# slc3a2a Solute carrier family 3 member 2a in Danio rerio [F1QSI9]

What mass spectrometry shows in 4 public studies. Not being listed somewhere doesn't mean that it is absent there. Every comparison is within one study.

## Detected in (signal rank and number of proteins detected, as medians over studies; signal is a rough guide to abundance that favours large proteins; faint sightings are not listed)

gastrointestinal tract: #460 of 1700 (1 study)
larval trunk: #1000 of 5700 (1 study)
larva: #1100 of 6000 (1 study)
medulla oblongata: #340 of 580 (1 study)